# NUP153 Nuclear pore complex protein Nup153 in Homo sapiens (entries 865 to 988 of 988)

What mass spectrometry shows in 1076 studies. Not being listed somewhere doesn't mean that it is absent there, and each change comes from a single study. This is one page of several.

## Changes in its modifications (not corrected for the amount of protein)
S380 phosphorylation (P49790): SCF (8 min) vs untreated, in human skin-derived mast cells cultured from foreskin tissue: 1.5x lower (n=3)
S386 phosphorylation (P49790): 10% serum (10 min) vs untreated, in human MIA PaCa-2 cells: 14x lower (n=4)
S498 phosphorylation (P49790): 10% serum (10 min) vs untreated, in human BT-474 cells: 8x higher (n=4)
S516 phosphorylation (P49790): 30 min anti-IgM stimulation vs unstimulated, both with DMSO solvent, in human BL-2 Burkitt lymphoma cells: 2.3x higher (n=2)
S516 phosphorylation (P49790): 10% serum (10 min) vs untreated, in human cardiac myocytes (HCM) in culture: 2.8x higher (n=4)
S516 phosphorylation (P49790): 10% serum (10 min) vs untreated, in human DLD-1 cells: 19x higher (n=4)
S516 phosphorylation (P49790): 10% serum (10 min) vs untreated, in human HaCaT cells: 7.8x higher (n=4)
S516 phosphorylation (P49790): Salmonella infection (30 min) vs uninfected, in human HCT116 cells: 2.4x higher (n=3)
S516 phosphorylation (P49790): monkeypox virus infection (24 h) vs mock, in human foreskin fibroblast HFF-1 cells: quantified only in MPXV 24 h (n=5)
S516 phosphorylation (P49790): 10% serum (10 min) vs untreated, in human MIA PaCa-2 cells: 1.7x higher (n=4)
S516 phosphorylation (P49790): vvDD-IL2 vaccinia virus infection vs mock, in human PANC-1 pancreatic carcinoma cells: 1.8x higher (n=4)
S516 phosphorylation (P49790): differentiated adipocytes (solvent) vs preadipocytes, in differentiated human SGBS adipocytes at day 12 vs human SGBS preadipocytes: quantified only in preadipocytes (n=4)
S516 phosphorylation (P49790): SCF (8 min) vs untreated, in human skin-derived mast cells cultured from skin: 14x higher (n=3)
S516 phosphorylation (P49790): 10 µM ALGERNON (72 h) vs untreated, in human U251 glioblastoma cells: 1.7x higher (n=4)
S516 phosphorylation (P49790): DYRK1A knockdown (doxycycline 72 h) vs same cells without doxycycline, in human U251 glioblastoma cells carrying doxycycline-inducible shRNA: 2.3x higher (n=4)
S516 phosphorylation (P49790): trametinib (1 µM, 2 h) vs DMSO, in human WM239a melanoma cells stably expressing BRAF V600E: 3.3x lower (n=4)
S518 phosphorylation (P49790): 10% serum (10 min) vs untreated, in human HaCaT cells: 2.3x higher (n=4)
S518 phosphorylation (P49790): DYRK1B-SFB overexpression (doxycycline, 36 h) vs DYRK1B control line, in human RPE1 epithelial cells: 1.5x higher (n=2)
S522 phosphorylation (P49790): 10% serum (10 min) vs untreated, in human BT-474 cells: 1.9x higher (n=4)
S522 phosphorylation (P49790): 10% serum (10 min) vs untreated, in human cardiac myocytes (HCM) in culture: 130x higher (n=4)
S522 phosphorylation (P49790): 10% serum (10 min) vs untreated, in human DLD-1 cells: 1.9x higher (n=4)
S522 phosphorylation (P49790): 10% serum (10 min) vs untreated, in human ML-1 cells: 450x higher (n=4)
S522 phosphorylation (P49790): brigatinib (2.5 µM, 24 h) vs untreated, in human OVCAR-8 ovarian cancer cells: 1.4x lower (n=3)
S522 phosphorylation (P49790): SCF (8 min) vs untreated, in human skin-derived mast cells cultured from skin: quantified only in SCF 8 min (n=3)
S522 phosphorylation (P49790): 10 µM ALGERNON (72 h) vs untreated, in human U251 glioblastoma cells: 1.9x higher (n=4)
S529 phosphorylation (P49790): hypoxia and glucose deprivation vs normoxia and glucose-replete, in human 5637 bladder cancer cells: 2.6x lower (n=3)
S529 phosphorylation (P49790): 10% serum (10 min) vs untreated, in human ML-1 cells: 8.5x higher (n=4)
S529 phosphorylation (P49790): cisplatin for 24 h vs untreated, V5-CT45 cells, in human OVCAR5 ovarian cancer cells: 2.7x lower (n=4)
S529 phosphorylation (P49790): vvDD-IL2 vaccinia virus infection vs mock, in human PANC-1 pancreatic carcinoma cells: 1.6x higher (n=4)
S529 phosphorylation (P49790): copanlisib (24 h) vs vehicle control (24 h), in human pancreatic ductal adenocarcinoma cells: 2x lower (n=3)
S529 phosphorylation (P49790): DYRK1B-SFB overexpression (doxycycline, 36 h) vs DYRK1B control line, in human RPE1 epithelial cells: 2.2x lower (n=2)
S529 phosphorylation (P49790): 4 days vs 0 min of differentiation, in human pluripotent stem cells differentiating into cerebral organoids: 1.4x lower (n=4)
S529 phosphorylation (P49790): 8 days vs 0 min of differentiation, in human pluripotent stem cells differentiating into cerebral organoids: 2x lower (n=4)
S529 phosphorylation (P49790): MRTX1257 (24 h) vs DMSO, in human SW837 colorectal cancer cells: 1.5x lower (n=4)
S614 phosphorylation (P49790): CT45 siRNA vs control siRNA, untreated, in human 59M ovarian cancer cells: 2.2x higher (n=4)
S614 phosphorylation (P49790): 30 min anti-IgM stimulation vs unstimulated, both with DMSO solvent, in human BL-2 Burkitt lymphoma cells: 2.5x higher (n=2)
S614 phosphorylation (P49790): 10% serum (10 min) vs untreated, in human BT-474 cells: 6.4x higher (n=4)
S614 phosphorylation (P49790): 10% serum (10 min) vs untreated, in human cardiac myocytes (HCM) in culture: 6.2x higher (n=4)
S614 phosphorylation (P49790): VEGFA (5 min) vs untreated, in human coronary artery endothelial cells in culture: quantified only in VEGFA 5 min (n=4)
S614 phosphorylation (P49790): 10% serum (10 min) vs untreated, in human DLD-1 cells: 11x higher (n=4)
S614 phosphorylation (P49790): MRTX1257 (24 h) vs DMSO, in human NCI-H358 lung cancer cells: 1.7x lower (n=4)
S614 phosphorylation (P49790): 10% serum (10 min) vs untreated, in human HaCaT cells: 14x higher (n=4)
S614 phosphorylation (P49790): Salmonella infection (30 min) vs uninfected, in human HCT116 cells: 2x higher (n=3)
S614 phosphorylation (P49790): Salmonella infection for 2 h vs 30 min, in human HCT116 cells: 2x lower (n=3)
S614 phosphorylation (P49790): FGF4 (1 h) vs untreated, in human MCF-7 breast cancer cells: 13x higher (n=3)
S614 phosphorylation (P49790): EGF 5 nM (10 min) vs unstimulated in parental cells, in human MCF7 breast cancer cells: 97x higher (n=3)
S614 phosphorylation (P49790): EGF 5 nM (10 min) vs unstimulated in LTED cells, in human MCF7 breast cancer cells: 110x higher (n=3)
S614 phosphorylation (P49790): EGF 5 nM (10 min) vs unstimulated in TAMR cells, in human MCF7 breast cancer cells: 110x higher (n=3)
S614 phosphorylation (P49790): MRTX1257 (24 h) vs DMSO, in human MIA PaCa-2 pancreatic cancer cells: 1.8x lower (n=4)
S614 phosphorylation (P49790): 10% serum (10 min) vs untreated, in human ML-1 cells: 12x higher (n=4)
S614 phosphorylation (P49790): cisplatin for 24 h vs untreated, V5 control cells, in human OVCAR5 ovarian cancer cells: 2.9x higher (n=4)
S614 phosphorylation (P49790): cisplatin for 24 h vs untreated, V5-CT45 cells, in human OVCAR5 ovarian cancer cells: 2.2x higher (n=4)
S614 phosphorylation (P49790): USP7 inhibitor (2 h) vs untreated, in human retinal pigment epithelial cells: 4.3x higher (n=3)
S614 phosphorylation (P49790): USP7 inhibitor (4 h) vs untreated, in human retinal pigment epithelial cells: 8.3x higher (n=2)
S614 phosphorylation (P49790): LY2874455 (100 nM) vs FGF1 (100 ng/ml), in human RMS559 rhabdomyosarcoma cells (FGFR4 V550L): 4.3x lower (n=3)
S614 phosphorylation (P49790): kinase-dead DYRK1A(K188R)-SFB vs wild-type DYRK1A-SFB overexpression, in human RPE-1 retinal pigment epithelial cells: 1.8x higher (n=4)
S614 phosphorylation (P49790): SCF (8 min) vs untreated, in human skin-derived mast cells cultured from skin: quantified only in SCF 8 min (n=3)
S614 phosphorylation (P49790): SCF (30 min) vs untreated, in human skin-derived mast cells cultured from skin: quantified only in SCF 30 min (n=3)
S614 phosphorylation (P49790): SCF (8 min) vs untreated, in human skin-derived mast cells cultured from foreskin tissue: quantified only in SCF 8 min (n=3)
S614 phosphorylation (P49790): SCF (30 min) vs untreated, in human skin-derived mast cells cultured from foreskin tissue: quantified only in SCF 30 min (n=3)
S614 phosphorylation (P49790): 1 day vs 0 min of differentiation, in human pluripotent stem cells differentiating into cerebral organoids: 1.4x lower (n=4)
S614 phosphorylation (P49790): 4 days vs 0 min of differentiation, in human pluripotent stem cells differentiating into cerebral organoids: 1.6x lower (n=4)
S614 phosphorylation (P49790): 8 days vs 0 min of differentiation, in human pluripotent stem cells differentiating into cerebral organoids: 1.5x lower (n=4)
S614 phosphorylation (P49790): lipid-tethered Siglec-9 glycopolypeptide vs vehicle, both with LPS for 5 min, in CMAS knockout THP-1 macrophages stimulated with LPS: 2.4x higher (n=3)
S619 phosphorylation (P49790): CT45 siRNA vs control siRNA, untreated, in human 59M ovarian cancer cells: 1.8x higher (n=4)
S619 phosphorylation (P49790): CT45 siRNA vs control siRNA, carboplatin, in human 59M ovarian cancer cells: 1.6x higher (n=4)
S619 phosphorylation (P49790): 30 min anti-IgM stimulation vs unstimulated, both with DMSO solvent, in human BL-2 Burkitt lymphoma cells: 1.5x lower (n=2)
S619 phosphorylation (P49790): cisplatin for 24 h vs untreated, V5 control cells, in human OVCAR5 ovarian cancer cells: 4.7x higher (n=4)
S619 phosphorylation (P49790): USP7 inhibitor (2 h) vs untreated, in human retinal pigment epithelial cells: 4.2x higher (n=3)
S619 phosphorylation (P49790): USP7 inhibitor (4 h) vs untreated, in human retinal pigment epithelial cells: 7x higher (n=2)
S619 phosphorylation (P49790): DYRK1A(WT)-SFB overexpression vs parental, in human RPE-1 retinal pigment epithelial cells: 4.1x higher (n=4)
S619 phosphorylation (P49790): kinase-dead DYRK1A(K188R)-SFB vs wild-type DYRK1A-SFB overexpression, in human RPE-1 retinal pigment epithelial cells: 3.8x lower (n=4)
S619 phosphorylation (P49790): LB-100 (4 µM, 12 h) vs untreated, in human SW-480 colorectal adenocarcinoma cells: 1.5x higher (n=4)
S619 phosphorylation (P49790): 10 µM ALGERNON (72 h) vs untreated, in human U251 glioblastoma cells: 2.1x higher (n=4)
S633 phosphorylation (P49790): 30 min anti-IgM stimulation vs unstimulated, both with DMSO solvent, in human BL-2 Burkitt lymphoma cells: 2.4x higher (n=2)
S633 phosphorylation (P49790): 10% serum (10 min) vs untreated, in human BT-474 cells: 2.2x higher (n=4)
S633 phosphorylation (P49790): 10% serum (10 min) vs untreated, in human cardiac myocytes (HCM) in culture: 22x higher (n=4)
S633 phosphorylation (P49790): 10% serum (10 min) vs untreated, in human DLD-1 cells: 2.9x higher (n=4)
S633 phosphorylation (P49790): FGF4 (1 h) vs untreated, in human MCF-7 breast cancer cells: 3.2x higher (n=3)
S633 phosphorylation (P49790): vvDD-IL2 vaccinia virus infection vs mock, in human PANC-1 pancreatic carcinoma cells: 1.4x higher (n=4)
S648 phosphorylation (P49790): 10% serum (10 min) vs untreated, in human HaCaT cells: 47x higher (n=4)
S655 phosphorylation (P49790): 10% serum (10 min) vs untreated, in human HaCaT cells: 6.4x higher (n=4)
S687 phosphorylation (P49790): 10% serum (10 min) vs untreated, in human BT-474 cells: 3.3x lower (n=4)
S687 phosphorylation (P49790): 10% serum (10 min) vs untreated, in human DLD-1 cells: 3.2x lower (n=4)
S687 phosphorylation (P49790): MRTX1257 (24 h) vs DMSO, in human NCI-H358 lung cancer cells: 1.8x lower (n=4)
S687 phosphorylation (P49790): activation for 6 h vs unstimulated, in human Jurkat T cells: 2.2x higher (n=3)
S687 phosphorylation (P49790): 10% serum (10 min) vs untreated, in human ML-1 cells: 4.7x lower (n=4)
S687 phosphorylation (P49790): vvDD-IL2 vaccinia virus infection vs mock, in human PANC-1 pancreatic carcinoma cells: 1.5x lower (n=4)
S687 phosphorylation (P49790): DYRK1B-SFB overexpression (doxycycline, 36 h) vs DYRK1B control line, in human RPE1 epithelial cells: 1.9x lower (n=2)
S687 phosphorylation (P49790): MRTX1257 (24 h) vs DMSO, in human SW837 colorectal cancer cells: 1.6x lower (n=4)
S709 phosphorylation (P49790): vvDD-IL2 vaccinia virus infection vs mock, in human PANC-1 pancreatic carcinoma cells: 1.4x higher (n=4)
S711 phosphorylation (P49790): 10% serum (10 min) vs untreated, in human HaCaT cells: 21x higher (n=4)
S990 phosphorylation (P49790): vvDD-IL2 vaccinia virus infection vs mock, in human PANC-1 pancreatic carcinoma cells: 1.8x higher (n=4)
T202 phosphorylation (P49790): DYRK1A(WT)-SFB overexpression vs parental, in human RPE-1 retinal pigment epithelial cells: 1.8x lower (n=4)
T202 phosphorylation (P49790): kinase-dead DYRK1A(K188R)-SFB vs wild-type DYRK1A-SFB overexpression, in human RPE-1 retinal pigment epithelial cells: 1.7x higher (n=4)
T369 phosphorylation (P49790): 10% serum (10 min) vs untreated, in human cardiac myocytes (HCM) in culture: 3.6x higher (n=4)
T369 phosphorylation (P49790): MRTX1257 (24 h) vs DMSO, in human NCI-H358 lung cancer cells: 1.3x lower (n=4)
T388 phosphorylation (P49790): 10% serum (10 min) vs untreated, in human BT-474 cells: 1.6x higher (n=4)
T388 phosphorylation (P49790): 10% serum (10 min) vs untreated, in human cardiac myocytes (HCM) in culture: 11x higher (n=4)
T388 phosphorylation (P49790): 10% serum (10 min) vs untreated, in human DLD-1 cells: 2.3x higher (n=4)
T388 phosphorylation (P49790): MRTX1257 (24 h) vs DMSO, in human NCI-H358 lung cancer cells: 1.5x lower (n=4)
T388 phosphorylation (P49790): 10% serum (10 min) vs untreated, in human HaCaT cells: 2.1x higher (n=4)
T388 phosphorylation (P49790): Salmonella infection (2 h) vs uninfected, in human HCT116 cells: 2.2x lower (n=3)
T388 phosphorylation (P49790): 10% serum (10 min) vs untreated, in human ML-1 cells: 3.2x higher (n=4)
T388 phosphorylation (P49790): copanlisib plus subasumstat (24 h) vs vehicle control (24 h), in human pancreatic ductal adenocarcinoma cells: 1.9x higher (n=3)
T388 phosphorylation (P49790): SCF (8 min) vs untreated, in human skin-derived mast cells cultured from skin: quantified only in SCF 8 min (n=3)
T515 phosphorylation (P49790): 30 min anti-IgM stimulation vs unstimulated, both with DMSO solvent, in human BL-2 Burkitt lymphoma cells: 2x higher (n=2)
T588 phosphorylation (P49790): 10% serum (10 min) vs untreated, in human DLD-1 cells: 1.5x lower (n=4)
T632 phosphorylation (P49790): 30 min anti-IgM stimulation vs unstimulated, both with DMSO solvent, in human BL-2 Burkitt lymphoma cells: 1.8x higher (n=2)
T699 phosphorylation (P49790): CT45 siRNA vs control siRNA, untreated, in human 59M ovarian cancer cells: 1.9x lower (n=4)
T699 phosphorylation (P49790): 30 min anti-IgM stimulation vs unstimulated, both with DMSO solvent, in human BL-2 Burkitt lymphoma cells: 2.4x lower (n=2)
T699 phosphorylation (P49790): orthochromatic stage vs polychromatophilic stage, in FACS-sorted erythroid cells from in vitro differentiation of human CD34+ hematopoietic stem and progenitor cells: 4.8x lower (n=4)
T699 phosphorylation (P49790): MRTX1257 (24 h) vs DMSO, in human NCI-H358 lung cancer cells: 2x lower (n=4)
T699 phosphorylation (P49790): MRTX1257 (24 h) vs DMSO, in human MIA PaCa-2 pancreatic cancer cells: 1.9x lower (n=4)
T699 phosphorylation (P49790): USP7 inhibitor (2 h) vs untreated, in human retinal pigment epithelial cells: 1.3x higher (n=3)
T699 phosphorylation (P49790): USP7 inhibitor (4 h) vs untreated, in human retinal pigment epithelial cells: 1.5x higher (n=2)
T699 phosphorylation (P49790): okadaic acid vs untreated, in human retinal pigment epithelial cells: 1.4x higher (n=3)
T699 phosphorylation (P49790): DYRK1A(WT)-SFB overexpression vs parental, in human RPE-1 retinal pigment epithelial cells: 2.1x lower (n=4)
T699 phosphorylation (P49790): kinase-dead DYRK1A(K188R)-SFB vs wild-type DYRK1A-SFB overexpression, in human RPE-1 retinal pigment epithelial cells: 2.5x higher (n=4)
T699 phosphorylation (P49790): 4 days vs 0 min of differentiation, in human pluripotent stem cells differentiating into cerebral organoids: 1.7x lower (n=4)
T699 phosphorylation (P49790): 8 days vs 0 min of differentiation, in human pluripotent stem cells differentiating into cerebral organoids: 1.8x lower (n=4)
T699 phosphorylation (P49790): LB-100 (4 µM, 12 h) vs untreated, in human SW-480 colorectal adenocarcinoma cells: 2x higher (n=4)
T699 phosphorylation (P49790): MRTX1257 (24 h) vs DMSO, in human SW837 colorectal cancer cells: 1.7x lower (n=4)
Y637 phosphorylation (P49790): 10% serum (10 min) vs untreated, in human BT-474 cells: 1.6x higher (n=4)